Chlorocebus sabaeus NDUFS4 NADH:ubiquinone oxidoreductase subunit S4 [A0A0D9RVP6]

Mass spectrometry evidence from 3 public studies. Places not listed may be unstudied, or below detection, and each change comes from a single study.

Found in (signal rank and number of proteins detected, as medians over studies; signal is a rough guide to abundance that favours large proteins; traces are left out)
COS-7 cells — rank 2000 of 7900 (1 study)
Vero E6 cells (Chlorocebus sabaeus with Severe acute respiratory syndrome coronavirus 2) — rank 2000 of 4300 (2 studies, 860 to 3100)
Vero E6 cells — rank 3000 of 6100 (1 study)